DNAJC25 – DnaJ homolog subfamily C member 25 in Sus scrofa

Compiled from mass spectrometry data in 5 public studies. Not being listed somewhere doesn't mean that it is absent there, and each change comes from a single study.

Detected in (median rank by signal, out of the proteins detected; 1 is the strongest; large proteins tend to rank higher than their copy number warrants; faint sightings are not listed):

  stomach pylorus — no. 1700 of 3000 (1 study)
  pancreas — no. 3000 of 6500 (2 studies, 2200 to 3800)
  liver — no. 3100 of 5600 (1 study)
  granulosa cells — no. 2900 of 4300 (1 study)